**Homo sapiens Septin-9 (SEPTIN9) (entries 1 to 284 of 1422)**

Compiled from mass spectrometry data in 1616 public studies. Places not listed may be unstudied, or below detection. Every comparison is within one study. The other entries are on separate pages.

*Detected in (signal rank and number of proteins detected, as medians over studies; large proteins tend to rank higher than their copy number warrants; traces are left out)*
- K029A cells  rank 41 of 6600 (1 study)
- bone marrow-derived mesenchymal stromal cells  rank 28 of 650 (1 study)
- urothelial cells  rank 95 of 7500 (1 study)
- HFFF2 cells  rank 90 of 6700 (1 study)
- renal proximal tubular epithelial cells  rank 98 of 7500 (1 study)
- renal proximal tubular epithelial cells (Homo sapiens with BK polyomavirus)  rank 100 of 7500 (1 study)
- urothelial cells (Homo sapiens with BK polyomavirus)  rank 100 of 7500 (1 study)
- HFE145 cells  rank 62 of 2400 (1 study)
- memory T cells  rank 96 of 5500 (1 study)
- TIG-3 cells  rank 110 of 6700 (1 study)
- cultured breast cell line  rank 110 of 6900 (1 study)
- MKN45 cells  rank 67 of 2400 (1 study)
- HFFF-TERT fibroblasts  rank 120 of 6900 (2 studies, 91 to 140)
- mesangial cells  rank 120 of 6800 (1 study)
- naive T cells  rank 110 of 5400 (1 study)
- ABC-1 cells  rank 87 of 3300 (1 study)
- HFFF-TERT fibroblasts (Homo sapiens with Vaccinia virus)  rank 130 of 6900 (2 studies, 95 to 160)
- SNU-423 cells  rank 130 of 6600 (1 study)
- kidney tubular epithelial cells  rank 160 of 9200 (1 study)
- MD55A3 cells  rank 140 of 7700 (1 study)
- OKF6/TERT1 cells  rank 120 of 4100 (1 study)
- Hep3B2.1-7 cells  rank 150 of 6600 (1 study)
- thymus  rank 100 of 3100 (1 study)
- lentoid bodies  rank 180 of 8700 (1 study)
- osteoblasts  rank 160 of 7100 (1 study)
- MCF7 and T47D cells  rank 170 of 7400 (1 study)
- NUGC-4 cells  rank 94 of 2300 (1 study)
- cancer-associated fibroblasts  rank 160 of 6700 (2 studies, 110 to 210)
- WM-266-4 cells  rank 100 of 2500 (1 study)
- fibroblasts (Homo sapiens with Murine respirovirus)  rank 180 of 7300 (1 study)
- HCA2 fibroblasts  rank 98 of 2000 (1 study)
- perirhinal cortex  rank 160 of 4900 (1 study)
- HaCaT cells (Homo sapiens with Human alphaherpesvirus 1)  rank 170 of 5800 (1 study)
- H226 cells  rank 130 of 3100 (1 study)
- luminal progenitor cells  rank 170 of 5800 (1 study)
- LGG275 astrocytoma cells  rank 160 of 5300 (1 study)
- podocytes  rank 110 of 2400 (1 study)
- dental pulp stem cells  rank 150 of 4400 (1 study)
- SNU-C5 cells (Homo sapiens with Escherichia coli)  rank 240 of 9100 (1 study)
- bone marrow stromal cells  rank 130 of 2800 (2 studies, 120 to 140)
- fibroblasts  rank 190 of 5700 (6 studies, 68 to 720)
- meibomian gland carcinoma cells  rank 150 of 3800 (1 study)
- entorhinal cortex  rank 180 of 4800 (1 study)
- HFFF-TERT fibroblasts (Homo sapiens with Human betaherpesvirus 5)  rank 220 of 7000 (2 studies, 160 to 270)
- ARPE-19 cells  rank 210 of 6600 (2 studies, 180 to 250)
- JJN-3 cells  rank 240 of 8400 (1 study)
- SNU-C5 cells  rank 230 of 8000 (1 study)
- Huh7 cells (Homo sapiens with SARS coronavirus)  rank 210 of 6500 (1 study)
- 451Lu cells  rank 170 of 4000 (1 study)
- tumor  rank 220 of 6200 (1 study)
- A-498 cells  rank 200 of 5300 (2 studies, 150 to 250)
- Calu-3 cells (Homo sapiens with Severe acute respiratory syndrome coronavirus 2)  rank 240 of 7400 (4 studies, 190 to 550)
- hepatic stellate cells  rank 220 of 6400 (1 study)
- ventricular zone  rank 140 of 2600 (1 study)
- bronchial epithelial cells (Homo sapiens with Severe acute respiratory syndrome coronavirus 2)  rank 200 of 5400 (1 study)
- CD4+CCR6+ T cells  rank 200 of 5000 (1 study)
- HFFF2 cells (Homo sapiens with Human betaherpesvirus 5)  rank 240 of 6800 (1 study)
- pancreatic neuroendocrine neoplasm  rank 240 of 7000 (1 study)
- pericytes  rank 230 of 6500 (1 study)
- umbilical cord blood  rank 130 of 2200 (1 study)
- Huh7 cells (Homo sapiens with MERS coronavirus)  rank 240 of 6900 (1 study)
- bronchial epithelial cells (Homo sapiens with Severe acute respiratory syndrome-related coronavirus)  rank 220 of 5400 (1 study)
- ALL-SIL cells  rank 170 of 3300 (1 study)
- CD4+ T cells  rank 210 of 5200 (4 studies, 150 to 1600)
- hTERT RPE-1 cells  rank 250 of 7100 (3 studies, 220 to 340)
- skin fibroblasts  rank 190 of 3900 (10 studies, middle half 150 to 390)
- glioblastoma tumor  rank 170 of 3100 (1 study)
- conventional CD4+ T cells  rank 170 of 3000 (1 study)
- CD3+ T cells  rank 170 of 3100 (1 study)
- Calu-3 cells  rank 260 of 7400 (2 studies, 220 to 310)
- GSC456 glioblastoma stem cells  rank 260 of 7000 (1 study)
- olfactory neuroepithelial cells  rank 170 of 2900 (1 study)
- skin-derived mast cells  rank 200 of 4100 (1 study)
- low-grade serous ovarian carcinoma cell lines  rank 230 of 5500 (1 study)
- pericytes (Homo sapiens with Human immunodeficiency virus 1 with Severe acute respiratory syndrome coronavirus 2)  rank 250 of 6500 (1 study)
- induced regulatory T cells  rank 180 of 3500 (1 study)
- fibroblasts (Homo sapiens with Human betaherpesvirus 5)  rank 260 of 6900 (1 study)
- chronic lymphocytic leukemia cells  rank 190 of 3800 (3 studies, 86 to 220)
- pericytes (Homo sapiens with Severe acute respiratory syndrome coronavirus 2)  rank 260 of 6500 (1 study)
- PSN1 cells  rank 300 of 8900 (1 study)
- JeKo-1 cells  rank 240 of 5500 (1 study)
- HPB-ALL cells  rank 180 of 3200 (1 study)
- premotor cortex  rank 200 of 3700 (1 study)
- HK-2 cells (Homo sapiens with Severe acute respiratory syndrome coronavirus 2)  rank 210 of 4300 (1 study)
- placental villi (Homo sapiens with Zika virus)  rank 190 of 3200 (1 study)
- HFFF-TERT fibroblasts (Homo sapiens with human cytomegalovirus)  rank 250 of 5800 (1 study)
- activated CD4+ T cells  rank 190 of 3400 (1 study)
- embryoid bodies  rank 280 of 7200 (1 study)
- SK-MEL-28 cells  rank 280 of 7000 (2 studies, 170 to 390)
- iPSC-derived myoblasts  rank 250 of 5700 (1 study)
- LPS141 cells  rank 280 of 6600 (1 study)
- placenta barrier model  rank 290 of 7000 (1 study)
- osteosarcoma cells  rank 290 of 7100 (1 study)
- WI-38 cells  rank 170 of 2500 (1 study)
- OMM2.5 cells  rank 200 of 3400 (1 study)
- MEL202 R625G-DEG cells  rank 320 of 7900 (1 study)
- MDA-MB-468 cells  rank 270 of 5600 (5 studies, 210 to 340)
- Panc-1 cells  rank 270 of 5600 (8 studies, middle half 190 to 310)
- HBEC3-KT cells  rank 240 of 4600 (1 study)
- astrocytes (Homo sapiens with Severe acute respiratory syndrome coronavirus 2)  rank 270 of 5600 (1 study)
- fibroblasts (Homo sapiens with human cytomegalovirus)  rank 290 of 6600 (1 study)
- A549 cells (Homo sapiens with Human adenovirus C serotype 5)  rank 270 of 5600 (1 study)
- lymphoma cell lines  rank 350 of 9100 (1 study)
- Tig120 fibroblasts  rank 210 of 3500 (1 study)
- bronchial epithelial cells  rank 220 of 3700 (3 studies, 180 to 410)
- MRC-5 cells (Homo sapiens with Simian adenovirus Y25 with Severe acute respiratory syndrome coronavirus 2)  rank 280 of 5900 (1 study)
- ACHN cells  rank 220 of 3400 (1 study)
- placental villi  rank 210 of 3200 (1 study)
- A549-hACE2 cells  rank 300 of 6700 (1 study)
- NCI-H292 cells  rank 170 of 2000 (1 study)
- KCNR cells  rank 340 of 8700 (1 study)
- SK-N-SH cells (Homo sapiens with Severe acute respiratory syndrome coronavirus 2)  rank 250 of 4600 (1 study)
- SiHa cells (Homo sapiens with Human papillomavirus type 16)  rank 240 of 3900 (1 study)
- hESC-derived organoids  rank 320 of 7200 (1 study)
- spleen  rank 220 of 3200 (1 study)
- HCCLM3 cells  rank 290 of 5800 (1 study)
- temporal cortex  rank 260 of 4800 (2 studies, 210 to 320)
- myoblasts  rank 200 of 2700 (2 studies, 130 to 270)
- HSB-2 cells  rank 220 of 3300 (1 study)
- regulatory T cells  rank 210 of 3100 (1 study)
- CA1 region of hippocampus  rank 280 of 5300 (1 study)
- MAST109 cells  rank 360 of 8700 (1 study)
- U251 cells  rank 280 of 5400 (3 studies, 230 to 650)
- liver sinusoidal endothelial cells  rank 320 of 6800 (1 study)
- bone marrow mesenchymal stem cells  rank 250 of 4000 (3 studies, 190 to 270)
- brainstem  rank 250 of 4000 (1 study)
- bone marrow mesenchymal stromal cells  rank 280 of 4800 (2 studies, 240 to 310)
- RERF-LC-KJ cells  rank 230 of 3300 (1 study)
- OCI-Ly1 cells  rank 360 of 7900 (1 study)
- AsPC-1 cells  rank 260 of 4000 (3 studies, 250 to 390)
- iPSC-derived midbrain progenitor cells  rank 330 of 6700 (1 study)
- A549-hACE2 cells (Homo sapiens with Severe acute respiratory syndrome coronavirus 2)  rank 330 of 6700 (1 study)
- ERα-CALUX cells  rank 280 of 4700 (1 study)
- colon submucosa/wall  rank 220 of 3000 (1 study)
- UPMD2 cells  rank 230 of 3200 (1 study)
- MRC-5 cells  rank 240 of 3500 (3 studies, 200 to 300)
- iPSC-derived astrocytes (Homo sapiens with JC polyomavirus)  rank 360 of 7600 (1 study)
- BJ-5ta cells  rank 330 of 6400 (1 study)
- CD8+ T cells  rank 200 of 2400 (4 studies, 190 to 1200)
- CaOV3 cells  rank 290 of 5000 (1 study)
- astrocytes (Homo sapiens with Human immunodeficiency virus 1 with Severe acute respiratory syndrome coronavirus 2)  rank 310 of 5600 (1 study)
- SW480 and SW620 cells  rank 250 of 3700 (1 study)
- PANC-1 and stellate cell co-culture  rank 200 of 2200 (1 study)
- WM239A cells  rank 360 of 7200 (1 study)
- iPSC-derived podocytes  rank 240 of 3400 (1 study)
- urothelial tumoroids  rank 260 of 3800 (1 study)
- RD cells  rank 370 of 7700 (2 studies, 240 to 500)
- cardiac fibroblasts  rank 240 of 3200 (2 studies, 160 to 310)
- peripheral blood mononuclear cells  rank 330 of 5900 (5 studies, 150 to 700)
- SKOV3-IP1 cells  rank 340 of 6300 (1 study)
- SCaBER cells  rank 310 of 5400 (1 study)
- PC-3 cells  rank 320 of 5800 (10 studies, middle half 300 to 680)
- SK-BR-3 cells  rank 320 of 5600 (3 studies, 260 to 510)
- intrahepatic cholangiocarcinoma cell lines  rank 220 of 2700 (1 study)
- Mast97 cells  rank 400 of 8700 (1 study)
- neuroepithelial stem cells  rank 240 of 3200 (1 study)
- enteroids  rank 340 of 6300 (1 study)
- Hs68 cells  rank 140 of 1200 (1 study)
- Caco-2 cells (Homo sapiens with Severe acute respiratory syndrome coronavirus 2)  rank 300 of 5100 (4 studies, 280 to 340)
- HLE-B3 cells  rank 290 of 4600 (1 study)
- oral squamous cell carcinoma tissue  rank 180 of 1700 (1 study)
- NB1 cells  rank 400 of 8300 (2 studies, 370 to 420)
- SK-N-SH cells  rank 250 of 3300 (1 study)
- cerebellar cortex  rank 170 of 1500 (1 study)
- RPE1 cells  rank 240 of 3000 (6 studies, 150 to 620)
- SH-SY5Y cells  rank 370 of 7100 (16 studies, middle half 210 to 490)
- UPMM3 cells  rank 250 of 3200 (1 study)
- LX-2 cells  rank 380 of 7300 (2 studies, 200 to 560)
- metastatic tumor  rank 200 of 2100 (1 study)
- urothelial tumor cells  rank 270 of 3700 (1 study)
- LS1034 cells  rank 400 of 7900 (1 study)
- cancer cell lines  rank 370 of 6900 (2 studies, 220 to 520)
- SK-N-BE(2) cells  rank 360 of 6600 (2 studies, 300 to 430)
- melanoma  rank 380 of 7300 (3 studies, 280 to 840)
- dorsolateral prefrontal cortex  rank 240 of 2800 (1 study)
- hTERT-BJ-5ta fibroblasts  rank 220 of 2300 (1 study)
- myoblasts (Homo sapiens with Zika virus)  rank 260 of 3300 (1 study)
- A549 cells  rank 360 of 6100 (31 studies, middle half 230 to 550)
- H292 cells  rank 190 of 1700 (1 study)
- mammary epithelial and breast cancer cell lines  rank 300 of 4300 (1 study)
- N/TERT keratinocytes  rank 320 of 4700 (1 study)
- KYSE-270 cells  rank 420 of 8300 (1 study)
- CHLA-266 cells  rank 240 of 2700 (1 study)
- LS180 cells  rank 480 of 11000 (1 study)
- foreskin fibroblasts  rank 250 of 3000 (3 studies, 180 to 600)
- KARPAS-45 cells  rank 270 of 3400 (1 study)
- 1BR3-hTERT cells  rank 400 of 7400 (1 study)
- A549 cells (Homo sapiens with Simian adenovirus Y25 with Severe acute respiratory syndrome coronavirus 2)  rank 370 of 6400 (1 study)
- testicular peritubular cells  rank 240 of 2600 (2 studies, 200 to 270)
- MOLT-4 cells  rank 350 of 5600 (2 studies, 330 to 370)
- iPSC-derived retinal pigment epithelium  rank 410 of 7600 (1 study)
- testis  rank 290 of 3900 (2 studies, 260 to 330)
- CCRF-CEM cells  rank 280 of 3600 (1 study)
- NCI-H660 cells  rank 460 of 9500 (1 study)
- dermal fibroblasts  rank 340 of 5300 (10 studies, middle half 230 to 460)
- neural progenitor cells  rank 360 of 5700 (5 studies, 320 to 670)
- SK-N-SH cells (Homo sapiens with Japanese encephalitis virus)  rank 270 of 3200 (1 study)
- BJ fibroblasts  rank 240 of 2500 (1 study)
- patient-derived glioblastoma cells  rank 300 of 4100 (1 study)
- adipose tissue mast cells  rank 260 of 3000 (1 study)
- mesenchymal stem cells  rank 330 of 4800 (4 studies, 160 to 390)
- OMM2.3 cells  rank 280 of 3300 (1 study)
- SK-N-BE(2) cells (Homo sapiens with Human alphaherpesvirus 3)  rank 360 of 5600 (1 study)
- UPMM2 cells  rank 260 of 3000 (1 study)
- MDA-MB-231-LM2 cells  rank 360 of 5600 (1 study)
- PNT1A cells  rank 350 of 5300 (1 study)
- SU.86.86 cells  rank 430 of 7900 (1 study)
- SW480 cells  rank 390 of 6500 (9 studies, middle half 370 to 480)
- choroid plexus organoids  rank 390 of 6300 (1 study)
- SUM159PT cells  rank 360 of 5600 (6 studies, 250 to 820)
- VCaP cells  rank 390 of 6300 (2 studies, 320 to 450)
- HT-29 cells  rank 420 of 7100 (6 studies, 130 to 1100)
- trophectoderm stem cells  rank 270 of 3000 (1 study)
- SK-MEL-2 cells  rank 400 of 6600 (1 study)
- cholangiocytes  rank 430 of 7500 (1 study)
- Caki-2 cells  rank 230 of 2100 (2 studies, 220 to 240)
- iPSC-derived neuronal cells  rank 440 of 7600 (1 study)
- pleura  rank 370 of 5500 (1 study)
- HFF-1 cells (Homo sapiens with Human betaherpesvirus 5)  rank 360 of 5100 (1 study)
- SW1990 cells  rank 420 of 7000 (1 study)
- PEER cells  rank 300 of 3400 (1 study)
- medulloblastoma tumor  rank 460 of 8300 (1 study)
- HFF-1 cells  rank 350 of 4700 (4 studies, 230 to 620)
- KM12 cells  rank 380 of 5500 (2 studies, 260 to 500)
- NT2 cells  rank 400 of 6100 (2 studies, 340 to 460)
- P12-ICHIKAWA cells  rank 300 of 3300 (1 study)
- HFE cells  rank 210 of 1700 (1 study)
- CD34+ hematopoietic stem/progenitor cells  rank 430 of 7000 (1 study)
- T47D cells  rank 340 of 4300 (8 studies, middle half 290 to 390)
- SaOS-2 cells  rank 380 of 5400 (2 studies, 110 to 650)
- HPDE cells  rank 260 of 2500 (1 study)
- OE19 cells  rank 300 of 3200 (1 study)
- 92-1 cells  rank 280 of 2900 (1 study)
- skin mast cells  rank 280 of 2900 (1 study)
- dermal microvascular endothelial cells  rank 430 of 6700 (2 studies, 340 to 510)
- trophoblast stem cells  rank 380 of 5200 (2 studies, 200 to 560)
- frontal cortex  rank 310 of 3500 (6 studies, 260 to 700)
- induced pluripotent stem cells  rank 430 of 6700 (19 studies, middle half 370 to 530)
- DAOY cells  rank 410 of 5900 (2 studies, 400 to 410)
- A431/CCKBR cells  rank 310 of 3500 (1 study)
- honeycomb cyst airway  rank 310 of 3500 (1 study)
- SK-N-SH cells (Homo sapiens with West Nile virus)  rank 300 of 3200 (1 study)
- bone marrow stromal stem cells  rank 320 of 3700 (1 study)
- RCC4 cells  rank 420 of 6300 (1 study)
- pancreatic duct-like organoids  rank 380 of 5200 (2 studies, 340 to 430)
- CHME3 cells  rank 330 of 3800 (1 study)
- neural stem cell spheroids  rank 280 of 2600 (1 study)
- JHOC-5 cells  rank 440 of 6900 (2 studies, 300 to 590)
- 786-O cells  rank 220 of 1600 (3 studies, 170 to 640)
- MOLT-16 cells  rank 310 of 3400 (1 study)
- CD8+ T cell clones  rank 290 of 2800 (1 study)
- T24 cells  rank 360 of 4400 (4 studies, 290 to 820)
- T cells  rank 330 of 3700 (7 studies, 160 to 420)
- NT2-D1 cells  rank 380 of 4800 (1 study)
- HCT116 cells  rank 390 of 5100 (34 studies, middle half 320 to 470)
- liver spheroids  rank 420 of 5900 (1 study)
- glioma stem cells  rank 460 of 7000 (3 studies, 150 to 710)
- SCC13 cells  rank 360 of 4400 (1 study)
- RD cells (Homo sapiens with Enterovirus A71)  rank 280 of 2600 (1 study)
- hepatic progenitor cells  rank 320 of 3400 (1 study)
- Capan-2 cells  rank 270 of 2400 (3 studies, 260 to 280)
- LOUCY cells  rank 330 of 3600 (1 study)
- iPSC-derived cardiac cells  rank 460 of 6800 (1 study)
- AC16 cells (Homo sapiens with Severe acute respiratory syndrome coronavirus 2)  rank 370 of 4400 (1 study)
- brown adipocytes  rank 310 of 3100 (1 study)
- OECM-1 cells  rank 450 of 6700 (1 study)
- CD8+ CAR-T cells  rank 440 of 6400 (1 study)
- tumor pericytes  rank 420 of 5600 (1 study)
- olfactory bulb  rank 310 of 3000 (2 studies, 290 to 320)
- hepatocyte-like cells  rank 320 of 3300 (1 study)
- giant cell tumor of bone cells  rank 470 of 7000 (1 study)
- differentiated neural progenitor cells  rank 430 of 5900 (1 study)
- C-28/I2 cells  rank 350 of 3800 (1 study)
- metastatic pancreatic ductal adenocarcinoma tumor  rank 470 of 7000 (1 study)
- EGI-1 cells  rank 430 of 5800 (1 study)
- KURAMOCHI cells  rank 400 of 5100 (1 study)
- PC-3 and PC-3M cells  rank 290 of 2600 (1 study)
- SK-OV-3 cells  rank 330 of 3400 (6 studies, 210 to 490)
- cultured cancer cells  rank 520 of 8300 (1 study)
- cerebral cortex  rank 420 of 5500 (5 studies, 410 to 700)
- A549 cells (Homo sapiens with Influenza B virus)  rank 420 of 5300 (1 study)
- Ewing sarcoma xenograft tumors (Homo sapiens with Mus musculus)  rank 430 of 5600 (1 study)
- CD4+ CAR-T cells  rank 410 of 5100 (1 study)
- cortical organoids  rank 400 of 4800 (5 studies, 350 to 760)